Staphylococcus aureus fhuA – Ferrichrome transport ATP-binding protein fhuA

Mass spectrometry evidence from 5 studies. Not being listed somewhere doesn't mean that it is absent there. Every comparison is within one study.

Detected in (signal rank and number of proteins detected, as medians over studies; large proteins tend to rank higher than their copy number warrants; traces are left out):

cultured cells	no. 1000 of 1900 (2 studies, 860 to 1200)

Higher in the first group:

S. aureus Newman cultured in TSB | crizotinib (0.5x MIC, 2 h) vs untreated | 3.3-fold (n=3)
Staphylococcus aureus USA300 LAC wild-type cells grown in TSB | 500 µM 2,2-dipyridyl (6 h) vs untreated | 26-fold (n=3)
Staphylococcus aureus JE2 (MRSA) cultures grown on agar | growth on bovine serum vs growth on BHI | 29-fold (n=5)

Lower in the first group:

Staphylococcus aureus USA300 Lac (JE2) cells | 6 µM L15 (5 h) vs DMSO | 2.1-fold (n=4)
cells of Staphylococcus aureus USA300 LAC grown in TSB | 6 h vs 3 h of growth | 2.4-fold (n=4)
cells of Staphylococcus aureus USA300 LAC grown in TSB | 16 h vs 3 h of growth | 5.8-fold (n=4)
Staphylococcus aureus JE2 (MRSA) cultures grown on agar | growth in milk vs growth on bovine serum | 26-fold (n=5)